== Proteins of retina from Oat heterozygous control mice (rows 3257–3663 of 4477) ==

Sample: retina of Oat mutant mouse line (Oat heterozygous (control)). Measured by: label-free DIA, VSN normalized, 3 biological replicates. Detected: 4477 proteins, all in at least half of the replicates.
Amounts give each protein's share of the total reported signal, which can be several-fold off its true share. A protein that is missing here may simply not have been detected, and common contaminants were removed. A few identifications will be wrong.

{"rank": 3257, "symbol": "Rps17", "amount (ppm)": 8.7}
{"rank": 3258, "symbol": "Acsf3", "amount (ppm)": 8.7}
{"rank": 3259, "symbol": "Gprin3", "amount (ppm)": 8.7}
{"rank": 3260, "symbol": "Adcy2", "amount (ppm)": 8.6}
{"rank": 3261, "symbol": "Rap1gap2", "amount (ppm)": 8.6}
{"rank": 3262, "symbol": "Fads2", "amount (ppm)": 8.6}
{"rank": 3263, "symbol": "Lss", "amount (ppm)": 8.6}
{"rank": 3264, "symbol": "Naa12", "amount (ppm)": 8.6}
{"rank": 3265, "symbol": "Exoc4", "amount (ppm)": 8.6}
{"rank": 3266, "symbol": "Prnp", "amount (ppm)": 8.6}
{"rank": 3267, "symbol": "Hacd2", "amount (ppm)": 8.6}
{"rank": 3268, "symbol": "Gosr2", "amount (ppm)": 8.6}
{"rank": 3269, "symbol": "Stn1", "amount (ppm)": 8.6}
{"rank": 3270, "symbol": "Itpk1", "amount (ppm)": 8.6}
{"rank": 3271, "symbol": "Mboat2", "amount (ppm)": 8.6}
{"rank": 3272, "symbol": "Ralgapb", "amount (ppm)": 8.6}
{"rank": 3273, "symbol": "Fam98c", "amount (ppm)": 8.6}
{"rank": 3274, "symbol": "Kcnc1", "amount (ppm)": 8.6}
{"rank": 3275, "symbol": "Ncor1", "amount (ppm)": 8.6}
{"rank": 3276, "symbol": "Hdac6", "amount (ppm)": 8.5}
{"rank": 3277, "symbol": "Slc25a17", "amount (ppm)": 8.5}
{"rank": 3278, "symbol": "Nf1", "amount (ppm)": 8.5}
{"rank": 3279, "symbol": "Jmy", "amount (ppm)": 8.5}
{"rank": 3280, "symbol": "Sh2b1", "amount (ppm)": 8.5}
{"rank": 3281, "symbol": "Clptm1l", "amount (ppm)": 8.5}
{"rank": 3282, "symbol": "Adarb1", "amount (ppm)": 8.5}
{"rank": 3283, "symbol": "Vps35l", "amount (ppm)": 8.5}
{"rank": 3284, "symbol": "Cdk14", "amount (ppm)": 8.5}
{"rank": 3285, "symbol": "Dlgap1", "amount (ppm)": 8.5}
{"rank": 3286, "symbol": "Arl2bp", "amount (ppm)": 8.4}
{"rank": 3287, "symbol": "Senp7", "amount (ppm)": 8.4}
{"rank": 3288, "symbol": "Aacs", "amount (ppm)": 8.4}
{"rank": 3289, "symbol": "Snap23", "amount (ppm)": 8.4}
{"rank": 3290, "symbol": "Otud7b", "amount (ppm)": 8.4}
{"rank": 3291, "symbol": "Pnma8b", "amount (ppm)": 8.4}
{"rank": 3292, "symbol": "Vipas39", "amount (ppm)": 8.4}
{"rank": 3293, "symbol": "Myh13", "amount (ppm)": 8.4}
{"rank": 3294, "symbol": "Vamp3", "amount (ppm)": 8.4}
{"rank": 3295, "symbol": "Chkb", "amount (ppm)": 8.4}
{"rank": 3296, "symbol": "Pogz", "amount (ppm)": 8.4}
{"rank": 3297, "symbol": "Spryd4", "amount (ppm)": 8.4}
{"rank": 3298, "symbol": "Hdac1", "amount (ppm)": 8.4}
{"rank": 3299, "symbol": "Lrrfip2", "amount (ppm)": 8.4}
{"rank": 3300, "symbol": "Cnot9", "amount (ppm)": 8.4}
{"rank": 3301, "symbol": "Begain", "amount (ppm)": 8.4}
{"rank": 3302, "symbol": "Rwdd1", "amount (ppm)": 8.4}
{"rank": 3303, "symbol": "Rsbn1", "amount (ppm)": 8.4}
{"rank": 3304, "symbol": "Usp9y", "amount (ppm)": 8.3}
{"rank": 3305, "symbol": "Arid1b", "amount (ppm)": 8.3}
{"rank": 3306, "symbol": "Inpp5f", "amount (ppm)": 8.3}
{"rank": 3307, "symbol": "Rilpl1", "amount (ppm)": 8.3}
{"rank": 3308, "symbol": "Nop53", "amount (ppm)": 8.3}
{"rank": 3309, "symbol": "Pals1", "amount (ppm)": 8.3}
{"rank": 3310, "symbol": "Ptpre", "amount (ppm)": 8.3}
{"rank": 3311, "symbol": "Ubl4a", "amount (ppm)": 8.3}
{"rank": 3312, "symbol": "Ergic2", "amount (ppm)": 8.3}
{"rank": 3313, "symbol": "Tubg1", "amount (ppm)": 8.3}
{"rank": 3314, "symbol": "Hspb1", "amount (ppm)": 8.3}
{"rank": 3315, "symbol": "Ube4b", "amount (ppm)": 8.3}
{"rank": 3316, "symbol": "Osbpl11", "amount (ppm)": 8.3}
{"rank": 3317, "symbol": "Slc17a6", "amount (ppm)": 8.3}
{"rank": 3318, "symbol": "Trim25", "amount (ppm)": 8.3}
{"rank": 3319, "symbol": "Rps23", "amount (ppm)": 8.3}
{"rank": 3320, "symbol": "Abcb1b", "amount (ppm)": 8.3}
{"rank": 3321, "symbol": "Cluh", "amount (ppm)": 8.3}
{"rank": 3322, "symbol": "Mff", "amount (ppm)": 8.3}
{"rank": 3323, "symbol": "Nlgn4l", "amount (ppm)": 8.2}
{"rank": 3324, "symbol": "Ckmt2", "amount (ppm)": 8.2}
{"rank": 3325, "symbol": "Dnajb12", "amount (ppm)": 8.2}
{"rank": 3326, "symbol": "Rpe65", "amount (ppm)": 8.2}
{"rank": 3327, "symbol": "Pigg", "amount (ppm)": 8.2}
{"rank": 3328, "symbol": "Trappc11", "amount (ppm)": 8.2}
{"rank": 3329, "symbol": "Nde1", "amount (ppm)": 8.2}
{"rank": 3330, "symbol": "Sephs2", "amount (ppm)": 8.2}
{"rank": 3331, "symbol": "Gm10358", "amount (ppm)": 8.2}
{"rank": 3332, "symbol": "Aplp2", "amount (ppm)": 8.2}
{"rank": 3333, "symbol": "Uap1l1", "amount (ppm)": 8.2}
{"rank": 3334, "symbol": "Fn3k", "amount (ppm)": 8.2}
{"rank": 3335, "symbol": "Nudt7", "amount (ppm)": 8.2}
{"rank": 3336, "symbol": "Podxl2", "amount (ppm)": 8.2}
{"rank": 3337, "symbol": "Arhgap35", "amount (ppm)": 8.2}
{"rank": 3338, "symbol": "Pofut2", "amount (ppm)": 8.2}
{"rank": 3339, "symbol": "Lyplal1", "amount (ppm)": 8.2}
{"rank": 3340, "symbol": "Ahsg", "amount (ppm)": 8.2}
{"rank": 3341, "symbol": "Gjd2", "amount (ppm)": 8.2}
{"rank": 3342, "symbol": "Zc3h18", "amount (ppm)": 8.1}
{"rank": 3343, "symbol": "Plxnb1", "amount (ppm)": 8.1}
{"rank": 3344, "symbol": "Ep400", "amount (ppm)": 8.1}
{"rank": 3345, "symbol": "Syvn1", "amount (ppm)": 8.1}
{"rank": 3346, "symbol": "Scpep1", "amount (ppm)": 8.1}
{"rank": 3347, "symbol": "Trrap", "amount (ppm)": 8.1}
{"rank": 3348, "symbol": "Rimbp2", "amount (ppm)": 8.1}
{"rank": 3349, "symbol": "Plekha6", "amount (ppm)": 8.1}
{"rank": 3350, "symbol": "Samd7", "amount (ppm)": 8}
{"rank": 3351, "symbol": "Atg5", "amount (ppm)": 8}
{"rank": 3352, "symbol": "Sfr1", "amount (ppm)": 8}
{"rank": 3353, "symbol": "Cars2", "amount (ppm)": 8}
{"rank": 3354, "symbol": "Psd", "amount (ppm)": 8}
{"rank": 3355, "symbol": "Diaph1", "amount (ppm)": 8}
{"rank": 3356, "symbol": "Washc2", "amount (ppm)": 8}
{"rank": 3357, "symbol": "Gria4", "amount (ppm)": 8}
{"rank": 3358, "symbol": "Ric8b", "amount (ppm)": 8}
{"rank": 3359, "symbol": "Myh7", "amount (ppm)": 8}
{"rank": 3360, "symbol": "Reps1", "amount (ppm)": 8}
{"rank": 3361, "symbol": "Ptp4a3", "amount (ppm)": 8}
{"rank": 3362, "symbol": "Nrip2", "amount (ppm)": 8}
{"rank": 3363, "symbol": "Cyp20a1", "amount (ppm)": 8}
{"rank": 3364, "symbol": "Nup62", "amount (ppm)": 8}
{"rank": 3365, "symbol": "Ppp1r10", "amount (ppm)": 8}
{"rank": 3366, "symbol": "Vcam1", "amount (ppm)": 8}
{"rank": 3367, "symbol": "Chlsn", "amount (ppm)": 7.9}
{"rank": 3368, "symbol": "Ralgapa1", "amount (ppm)": 7.9}
{"rank": 3369, "symbol": "Pex16", "amount (ppm)": 7.9}
{"rank": 3370, "symbol": "Sec61a2", "amount (ppm)": 7.9}
{"rank": 3371, "symbol": "Rpl29", "amount (ppm)": 7.9}
{"rank": 3372, "symbol": "Lrrc8a", "amount (ppm)": 7.9}
{"rank": 3373, "symbol": "Gramd4", "amount (ppm)": 7.9}
{"rank": 3374, "symbol": "Golga5", "amount (ppm)": 7.9}
{"rank": 3375, "symbol": "Plcb3", "amount (ppm)": 7.9}
{"rank": 3376, "symbol": "Ptk7", "amount (ppm)": 7.9}
{"rank": 3377, "symbol": "Xpc", "amount (ppm)": 7.9}
{"rank": 3378, "symbol": "Scyl2", "amount (ppm)": 7.9}
{"rank": 3379, "symbol": "Fbxo3", "amount (ppm)": 7.8}
{"rank": 3380, "symbol": "Snrnp40", "amount (ppm)": 7.8}
{"rank": 3381, "symbol": "Limch1", "amount (ppm)": 7.8}
{"rank": 3382, "symbol": "Prkra", "amount (ppm)": 7.8}
{"rank": 3383, "symbol": "Vps11", "amount (ppm)": 7.8}
{"rank": 3384, "symbol": "Scg2", "amount (ppm)": 7.8}
{"rank": 3385, "symbol": "Bnip3", "amount (ppm)": 7.8}
{"rank": 3386, "symbol": "Rbm5", "amount (ppm)": 7.8}
{"rank": 3387, "symbol": "Ddx18", "amount (ppm)": 7.8}
{"rank": 3388, "symbol": "Ajm1", "amount (ppm)": 7.8}
{"rank": 3389, "symbol": "Wdfy3", "amount (ppm)": 7.8}
{"rank": 3390, "symbol": "Ikbkg", "amount (ppm)": 7.8}
{"rank": 3391, "symbol": "Sqstm1", "amount (ppm)": 7.8}
{"rank": 3392, "symbol": "Ddrgk1", "amount (ppm)": 7.7}
{"rank": 3393, "symbol": "Mrpl19", "amount (ppm)": 7.7}
{"rank": 3394, "symbol": "Ppp1r11", "amount (ppm)": 7.7}
{"rank": 3395, "symbol": "Hat1", "amount (ppm)": 7.7}
{"rank": 3396, "symbol": "Mest", "amount (ppm)": 7.7}
{"rank": 3397, "symbol": "Utrn", "amount (ppm)": 7.7}
{"rank": 3398, "symbol": "Akt2", "amount (ppm)": 7.7}
{"rank": 3399, "symbol": "Ascc1", "amount (ppm)": 7.7}
{"rank": 3400, "symbol": "Klhl22", "amount (ppm)": 7.7}
{"rank": 3401, "symbol": "Nek9", "amount (ppm)": 7.7}
{"rank": 3402, "symbol": "Slc35e1", "amount (ppm)": 7.7}
{"rank": 3403, "symbol": "Bptf", "amount (ppm)": 7.7}
{"rank": 3404, "symbol": "Mbd3", "amount (ppm)": 7.7}
{"rank": 3405, "symbol": "Crip2", "amount (ppm)": 7.7}
{"rank": 3406, "symbol": "Arf4", "amount (ppm)": 7.7}
{"rank": 3407, "symbol": "Pcid2", "amount (ppm)": 7.7}
{"rank": 3408, "symbol": "Rps6ka3", "amount (ppm)": 7.7}
{"rank": 3409, "symbol": "Son", "amount (ppm)": 7.7}
{"rank": 3410, "symbol": "Inpp4a", "amount (ppm)": 7.7}
{"rank": 3411, "symbol": "Bola1", "amount (ppm)": 7.6}
{"rank": 3412, "symbol": "B3gat3", "amount (ppm)": 7.6}
{"rank": 3413, "symbol": "Nek7", "amount (ppm)": 7.6}
{"rank": 3414, "symbol": "Plpp2", "amount (ppm)": 7.6}
{"rank": 3415, "symbol": "Pdzd8", "amount (ppm)": 7.6}
{"rank": 3416, "symbol": "Cacnb3", "amount (ppm)": 7.6}
{"rank": 3417, "symbol": "Washc5", "amount (ppm)": 7.6}
{"rank": 3418, "symbol": "Rbm6", "amount (ppm)": 7.6}
{"rank": 3419, "symbol": "Acot2", "amount (ppm)": 7.6}
{"rank": 3420, "symbol": "Sars2", "amount (ppm)": 7.6}
{"rank": 3421, "symbol": "Ltn1", "amount (ppm)": 7.6}
{"rank": 3422, "symbol": "Pex14", "amount (ppm)": 7.6}
{"rank": 3423, "symbol": "Flad1", "amount (ppm)": 7.6}
{"rank": 3424, "symbol": "Zyx", "amount (ppm)": 7.6}
{"rank": 3425, "symbol": "Ppox", "amount (ppm)": 7.6}
{"rank": 3426, "symbol": "Aaas", "amount (ppm)": 7.6}
{"rank": 3427, "symbol": "Cradd", "amount (ppm)": 7.6}
{"rank": 3428, "symbol": "Reep2", "amount (ppm)": 7.6}
{"rank": 3429, "symbol": "Smarcd2", "amount (ppm)": 7.5}
{"rank": 3430, "symbol": "Rrp1b", "amount (ppm)": 7.5}
{"rank": 3431, "symbol": "Pcf11", "amount (ppm)": 7.5}
{"rank": 3432, "symbol": "Zc3h15", "amount (ppm)": 7.5}
{"rank": 3433, "symbol": "Ric8a", "amount (ppm)": 7.5}
{"rank": 3434, "symbol": "Csnk1g1", "amount (ppm)": 7.5}
{"rank": 3435, "symbol": "Wdr4", "amount (ppm)": 7.5}
{"rank": 3436, "symbol": "Sec61a1", "amount (ppm)": 7.5}
{"rank": 3437, "symbol": "Vezt", "amount (ppm)": 7.5}
{"rank": 3438, "symbol": "Mpv17", "amount (ppm)": 7.5}
{"rank": 3439, "symbol": "Lsm7", "amount (ppm)": 7.5}
{"rank": 3440, "symbol": "Eif3k", "amount (ppm)": 7.5}
{"rank": 3441, "symbol": "Zfp91", "amount (ppm)": 7.5}
{"rank": 3442, "symbol": "Usp12", "amount (ppm)": 7.5}
{"rank": 3443, "symbol": "Dhps", "amount (ppm)": 7.5}
{"rank": 3444, "symbol": "Mpp3", "amount (ppm)": 7.4}
{"rank": 3445, "symbol": "Prrc2a", "amount (ppm)": 7.4}
{"rank": 3446, "symbol": "Tubgcp3", "amount (ppm)": 7.4}
{"rank": 3447, "symbol": "Apba1", "amount (ppm)": 7.4}
{"rank": 3448, "symbol": "Snrpa", "amount (ppm)": 7.4}
{"rank": 3449, "symbol": "Hcn4", "amount (ppm)": 7.4}
{"rank": 3450, "symbol": "Akt1", "amount (ppm)": 7.4}
{"rank": 3451, "symbol": "Pcmtd1", "amount (ppm)": 7.4}
{"rank": 3452, "symbol": "Smarcad1", "amount (ppm)": 7.4}
{"rank": 3453, "symbol": "Skic3", "amount (ppm)": 7.4}
{"rank": 3454, "symbol": "Parn", "amount (ppm)": 7.4}
{"rank": 3455, "symbol": "Magi3", "amount (ppm)": 7.4}
{"rank": 3456, "symbol": "Trappc2l", "amount (ppm)": 7.4}
{"rank": 3457, "symbol": "Gpsm2", "amount (ppm)": 7.4}
{"rank": 3458, "symbol": "Stx8", "amount (ppm)": 7.4}
{"rank": 3459, "symbol": "Emc7", "amount (ppm)": 7.4}
{"rank": 3460, "symbol": "Rrp1", "amount (ppm)": 7.4}
{"rank": 3461, "symbol": "Cpped1", "amount (ppm)": 7.4}
{"rank": 3462, "symbol": "Arl6ip4", "amount (ppm)": 7.4}
{"rank": 3463, "symbol": "Nudt9", "amount (ppm)": 7.3}
{"rank": 3464, "symbol": "Paqr4", "amount (ppm)": 7.3}
{"rank": 3465, "symbol": "Baz2b", "amount (ppm)": 7.3}
{"rank": 3466, "symbol": "Kcmf1", "amount (ppm)": 7.3}
{"rank": 3467, "symbol": "Gnl2", "amount (ppm)": 7.3}
{"rank": 3468, "symbol": "Tars3", "amount (ppm)": 7.3}
{"rank": 3469, "symbol": "Ark2n", "amount (ppm)": 7.3}
{"rank": 3470, "symbol": "Mcts1", "amount (ppm)": 7.3}
{"rank": 3471, "symbol": "Mepce", "amount (ppm)": 7.3}
{"rank": 3472, "symbol": "Camsap2", "amount (ppm)": 7.3}
{"rank": 3473, "symbol": "Hectd4", "amount (ppm)": 7.3}
{"rank": 3474, "symbol": "Pde3a", "amount (ppm)": 7.3}
{"rank": 3475, "symbol": "Smarcc1", "amount (ppm)": 7.3}
{"rank": 3476, "symbol": "Atp9a", "amount (ppm)": 7.3}
{"rank": 3477, "symbol": "Flii", "amount (ppm)": 7.3}
{"rank": 3478, "symbol": "Slc12a4", "amount (ppm)": 7.3}
{"rank": 3479, "symbol": "Bod1l", "amount (ppm)": 7.3}
{"rank": 3480, "symbol": "Cwc15", "amount (ppm)": 7.3}
{"rank": 3481, "symbol": "Mrps35", "amount (ppm)": 7.2}
{"rank": 3482, "symbol": "Pias4", "amount (ppm)": 7.2}
{"rank": 3483, "symbol": "Clic4", "amount (ppm)": 7.2}
{"rank": 3484, "symbol": "Tgfb2", "amount (ppm)": 7.2}
{"rank": 3485, "symbol": "Tfap2a", "amount (ppm)": 7.2}
{"rank": 3486, "symbol": "Slc25a46", "amount (ppm)": 7.2}
{"rank": 3487, "symbol": "Ccs", "amount (ppm)": 7.2}
{"rank": 3488, "symbol": "Mtr", "amount (ppm)": 7.2}
{"rank": 3489, "symbol": "Fyttd1", "amount (ppm)": 7.2}
{"rank": 3490, "symbol": "Syne2", "amount (ppm)": 7.2}
{"rank": 3491, "symbol": "Nlgn1", "amount (ppm)": 7.2}
{"rank": 3492, "symbol": "Ppp1r13b", "amount (ppm)": 7.1}
{"rank": 3493, "symbol": "Fermt2", "amount (ppm)": 7.1}
{"rank": 3494, "symbol": "Mrpl55", "amount (ppm)": 7.1}
{"rank": 3495, "symbol": "Cox15", "amount (ppm)": 7.1}
{"rank": 3496, "symbol": "Vps13a", "amount (ppm)": 7.1}
{"rank": 3497, "symbol": "Tecpr2", "amount (ppm)": 7.1}
{"rank": 3498, "symbol": "Gigyf2", "amount (ppm)": 7.1}
{"rank": 3499, "symbol": "Ppfia1", "amount (ppm)": 7.1}
{"rank": 3500, "symbol": "Adgrl1", "amount (ppm)": 7.1}
{"rank": 3501, "symbol": "Abi2", "amount (ppm)": 7.1}
{"rank": 3502, "symbol": "Gabrb2", "amount (ppm)": 7.1}
{"rank": 3503, "symbol": "Ccdc127", "amount (ppm)": 7.1}
{"rank": 3504, "symbol": "Unc45a", "amount (ppm)": 7.1}
{"rank": 3505, "symbol": "Sorl1", "amount (ppm)": 7.1}
{"rank": 3506, "symbol": "Exoc5", "amount (ppm)": 7.1}
{"rank": 3507, "symbol": "Me3", "amount (ppm)": 7.1}
{"rank": 3508, "symbol": "Dimt1", "amount (ppm)": 7.1}
{"rank": 3509, "symbol": "Phactr4", "amount (ppm)": 7.1}
{"rank": 3510, "symbol": "Ythdf3", "amount (ppm)": 7.1}
{"rank": 3511, "symbol": "Yju2", "amount (ppm)": 7.1}
{"rank": 3512, "symbol": "Ubap2", "amount (ppm)": 7.1}
{"rank": 3513, "symbol": "Myo1d", "amount (ppm)": 7.1}
{"rank": 3514, "symbol": "Rfc3", "amount (ppm)": 7.1}
{"rank": 3515, "symbol": "Eif3m", "amount (ppm)": 7}
{"rank": 3516, "symbol": "Arhgap5", "amount (ppm)": 7}
{"rank": 3517, "symbol": "Pold1", "amount (ppm)": 7}
{"rank": 3518, "symbol": "Vps33a", "amount (ppm)": 7}
{"rank": 3519, "symbol": "Naprt", "amount (ppm)": 7}
{"rank": 3520, "symbol": "Foxk1", "amount (ppm)": 7}
{"rank": 3521, "symbol": "Gpr158", "amount (ppm)": 7}
{"rank": 3522, "symbol": "Q3TQI7", "amount (ppm)": 7}
{"rank": 3523, "symbol": "Dock9", "amount (ppm)": 7}
{"rank": 3524, "symbol": "Ttn", "amount (ppm)": 7}
{"rank": 3525, "symbol": "Mycbp2", "amount (ppm)": 6.9}
{"rank": 3526, "symbol": "Pnkd", "amount (ppm)": 6.9}
{"rank": 3527, "symbol": "Mix23", "amount (ppm)": 6.9}
{"rank": 3528, "symbol": "Exosc5", "amount (ppm)": 6.9}
{"rank": 3529, "symbol": "Clvs1", "amount (ppm)": 6.9}
{"rank": 3530, "symbol": "Cetn2", "amount (ppm)": 6.9}
{"rank": 3531, "symbol": "Thnsl2", "amount (ppm)": 6.9}
{"rank": 3532, "symbol": "Adgrl2", "amount (ppm)": 6.9}
{"rank": 3533, "symbol": "Pnpo", "amount (ppm)": 6.9}
{"rank": 3534, "symbol": "Dnajc3", "amount (ppm)": 6.9}
{"rank": 3535, "symbol": "Asns", "amount (ppm)": 6.9}
{"rank": 3536, "symbol": "Cdc123", "amount (ppm)": 6.9}
{"rank": 3537, "symbol": "Gpsm1", "amount (ppm)": 6.9}
{"rank": 3538, "symbol": "Anapc4", "amount (ppm)": 6.9}
{"rank": 3539, "symbol": "Slc9a1", "amount (ppm)": 6.9}
{"rank": 3540, "symbol": "Wnk2", "amount (ppm)": 6.9}
{"rank": 3541, "symbol": "Nup58", "amount (ppm)": 6.8}
{"rank": 3542, "symbol": "Eya3", "amount (ppm)": 6.8}
{"rank": 3543, "symbol": "Kif5a", "amount (ppm)": 6.8}
{"rank": 3544, "symbol": "Habp4", "amount (ppm)": 6.8}
{"rank": 3545, "symbol": "Acat2", "amount (ppm)": 6.8}
{"rank": 3546, "symbol": "Traf3ip3", "amount (ppm)": 6.8}
{"rank": 3547, "symbol": "Mrps31", "amount (ppm)": 6.8}
{"rank": 3548, "symbol": "Ints6", "amount (ppm)": 6.8}
{"rank": 3549, "symbol": "Armt1", "amount (ppm)": 6.8}
{"rank": 3550, "symbol": "Slco1a4", "amount (ppm)": 6.8}
{"rank": 3551, "symbol": "Gabra1", "amount (ppm)": 6.8}
{"rank": 3552, "symbol": "Celf4", "amount (ppm)": 6.8}
{"rank": 3553, "symbol": "Tnfaip8", "amount (ppm)": 6.8}
{"rank": 3554, "symbol": "Camk1d", "amount (ppm)": 6.8}
{"rank": 3555, "symbol": "Colgalt1", "amount (ppm)": 6.8}
{"rank": 3556, "symbol": "Mfn1", "amount (ppm)": 6.8}
{"rank": 3557, "symbol": "Exosc6", "amount (ppm)": 6.8}
{"rank": 3558, "symbol": "Acat3", "amount (ppm)": 6.8}
{"rank": 3559, "symbol": "Vps4b", "amount (ppm)": 6.8}
{"rank": 3560, "symbol": "S100b", "amount (ppm)": 6.8}
{"rank": 3561, "symbol": "Cd99l2", "amount (ppm)": 6.8}
{"rank": 3562, "symbol": "Nup188", "amount (ppm)": 6.8}
{"rank": 3563, "symbol": "Hmg20a", "amount (ppm)": 6.8}
{"rank": 3564, "symbol": "Rap2b", "amount (ppm)": 6.8}
{"rank": 3565, "symbol": "Dbr1", "amount (ppm)": 6.8}
{"rank": 3566, "symbol": "Pomgnt2", "amount (ppm)": 6.8}
{"rank": 3567, "symbol": "Dnajc12", "amount (ppm)": 6.7}
{"rank": 3568, "symbol": "Rap2c", "amount (ppm)": 6.7}
{"rank": 3569, "symbol": "Klhl18", "amount (ppm)": 6.7}
{"rank": 3570, "symbol": "Ap3b1", "amount (ppm)": 6.7}
{"rank": 3571, "symbol": "Prr12", "amount (ppm)": 6.7}
{"rank": 3572, "symbol": "Ttc19", "amount (ppm)": 6.7}
{"rank": 3573, "symbol": "Tmem222", "amount (ppm)": 6.7}
{"rank": 3574, "symbol": "Phf2", "amount (ppm)": 6.7}
{"rank": 3575, "symbol": "Mta1", "amount (ppm)": 6.7}
{"rank": 3576, "symbol": "Sec62", "amount (ppm)": 6.7}
{"rank": 3577, "symbol": "Nbas", "amount (ppm)": 6.7}
{"rank": 3578, "symbol": "Akap8l", "amount (ppm)": 6.7}
{"rank": 3579, "symbol": "Mpg", "amount (ppm)": 6.7}
{"rank": 3580, "symbol": "Crat", "amount (ppm)": 6.7}
{"rank": 3581, "symbol": "Znrd2", "amount (ppm)": 6.7}
{"rank": 3582, "symbol": "Atg2b", "amount (ppm)": 6.7}
{"rank": 3583, "symbol": "Esrrg", "amount (ppm)": 6.7}
{"rank": 3584, "symbol": "Arhgef12", "amount (ppm)": 6.7}
{"rank": 3585, "symbol": "Stk35", "amount (ppm)": 6.6}
{"rank": 3586, "symbol": "Kdm6a", "amount (ppm)": 6.6}
{"rank": 3587, "symbol": "Dcaf5", "amount (ppm)": 6.6}
{"rank": 3588, "symbol": "Ilk", "amount (ppm)": 6.6}
{"rank": 3589, "symbol": "Prmt8", "amount (ppm)": 6.6}
{"rank": 3590, "symbol": "Lpcat1", "amount (ppm)": 6.6}
{"rank": 3591, "symbol": "Slc39a10", "amount (ppm)": 6.6}
{"rank": 3592, "symbol": "Surf6", "amount (ppm)": 6.6}
{"rank": 3593, "symbol": "Hdac11", "amount (ppm)": 6.6}
{"rank": 3594, "symbol": "Cc2d1a", "amount (ppm)": 6.6}
{"rank": 3595, "symbol": "Dcaf1", "amount (ppm)": 6.6}
{"rank": 3596, "symbol": "Zw10", "amount (ppm)": 6.6}
{"rank": 3597, "symbol": "Stmn2", "amount (ppm)": 6.6}
{"rank": 3598, "symbol": "Etnppl", "amount (ppm)": 6.6}
{"rank": 3599, "symbol": "Rab12", "amount (ppm)": 6.6}
{"rank": 3600, "symbol": "Cdc73", "amount (ppm)": 6.6}
{"rank": 3601, "symbol": "Uhrf2", "amount (ppm)": 6.5}
{"rank": 3602, "symbol": "Znfx1", "amount (ppm)": 6.5}
{"rank": 3603, "symbol": "Dhrs7", "amount (ppm)": 6.5}
{"rank": 3604, "symbol": "Gk2", "amount (ppm)": 6.5}
{"rank": 3605, "symbol": "Fsd1", "amount (ppm)": 6.5}
{"rank": 3606, "symbol": "Polr2c", "amount (ppm)": 6.5}
{"rank": 3607, "symbol": "Ift122", "amount (ppm)": 6.5}
{"rank": 3608, "symbol": "Ano6", "amount (ppm)": 6.5}
{"rank": 3609, "symbol": "Cntfr", "amount (ppm)": 6.5}
{"rank": 3610, "symbol": "Q9CYI0", "amount (ppm)": 6.5}
{"rank": 3611, "symbol": "Rbl2", "amount (ppm)": 6.5}
{"rank": 3612, "symbol": "Phip", "amount (ppm)": 6.5}
{"rank": 3613, "symbol": "Ahdc1", "amount (ppm)": 6.5}
{"rank": 3614, "symbol": "Nat2", "amount (ppm)": 6.5}
{"rank": 3615, "symbol": "Spats2", "amount (ppm)": 6.5}
{"rank": 3616, "symbol": "Eif2b2", "amount (ppm)": 6.5}
{"rank": 3617, "symbol": "Itga3", "amount (ppm)": 6.5}
{"rank": 3618, "symbol": "Ubxn4", "amount (ppm)": 6.4}
{"rank": 3619, "symbol": "Mtmr1", "amount (ppm)": 6.4}
{"rank": 3620, "symbol": "Polr2h", "amount (ppm)": 6.4}
{"rank": 3621, "symbol": "Mon1b", "amount (ppm)": 6.4}
{"rank": 3622, "symbol": "Elfn2", "amount (ppm)": 6.4}
{"rank": 3623, "symbol": "Commd2", "amount (ppm)": 6.4}
{"rank": 3624, "symbol": "A2m", "amount (ppm)": 6.4}
{"rank": 3625, "symbol": "Mrpl21", "amount (ppm)": 6.4}
{"rank": 3626, "symbol": "Matk", "amount (ppm)": 6.4}
{"rank": 3627, "symbol": "Ppil2", "amount (ppm)": 6.4}
{"rank": 3628, "symbol": "Inpp5k", "amount (ppm)": 6.4}
{"rank": 3629, "symbol": "Crygd", "amount (ppm)": 6.4}
{"rank": 3630, "symbol": "Rpf2", "amount (ppm)": 6.4}
{"rank": 3631, "symbol": "Ddx56", "amount (ppm)": 6.4}
{"rank": 3632, "symbol": "Lrtm2", "amount (ppm)": 6.4}
{"rank": 3633, "symbol": "Rbsn", "amount (ppm)": 6.3}
{"rank": 3634, "symbol": "Zfr2", "amount (ppm)": 6.3}
{"rank": 3635, "symbol": "Pcdh10", "amount (ppm)": 6.3}
{"rank": 3636, "symbol": "Nt5m", "amount (ppm)": 6.3}
{"rank": 3637, "symbol": "Stag1", "amount (ppm)": 6.3}
{"rank": 3638, "symbol": "Dnmt3a", "amount (ppm)": 6.3}
{"rank": 3639, "symbol": "Rufy2", "amount (ppm)": 6.3}
{"rank": 3640, "symbol": "Dym", "amount (ppm)": 6.3}
{"rank": 3641, "symbol": "Wdr89", "amount (ppm)": 6.3}
{"rank": 3642, "symbol": "Lrsam1", "amount (ppm)": 6.3}
{"rank": 3643, "symbol": "Pop1", "amount (ppm)": 6.3}
{"rank": 3644, "symbol": "Insyn2a", "amount (ppm)": 6.3}
{"rank": 3645, "symbol": "Mrpl49", "amount (ppm)": 6.3}
{"rank": 3646, "symbol": "Maneal", "amount (ppm)": 6.3}
{"rank": 3647, "symbol": "Kcnc3", "amount (ppm)": 6.3}
{"rank": 3648, "symbol": "Gemin4", "amount (ppm)": 6.3}
{"rank": 3649, "symbol": "Ints1", "amount (ppm)": 6.3}
{"rank": 3650, "symbol": "Tbrg4", "amount (ppm)": 6.3}
{"rank": 3651, "symbol": "Hdhd5", "amount (ppm)": 6.3}
{"rank": 3652, "symbol": "Ubr5", "amount (ppm)": 6.3}
{"rank": 3653, "symbol": "Arhgap30", "amount (ppm)": 6.3}
{"rank": 3654, "symbol": "Gfer", "amount (ppm)": 6.3}
{"rank": 3655, "symbol": "Pnpt1", "amount (ppm)": 6.2}
{"rank": 3656, "symbol": "Chd2", "amount (ppm)": 6.2}
{"rank": 3657, "symbol": "Bag4", "amount (ppm)": 6.2}
{"rank": 3658, "symbol": "Ccdc6", "amount (ppm)": 6.2}
{"rank": 3659, "symbol": "Tmcc1", "amount (ppm)": 6.2}
{"rank": 3660, "symbol": "Lemd2", "amount (ppm)": 6.2}
{"rank": 3661, "symbol": "Mdga1", "amount (ppm)": 6.2}
{"rank": 3662, "symbol": "Slitrk2", "amount (ppm)": 6.2}
{"rank": 3663, "symbol": "Golga3", "amount (ppm)": 6.2}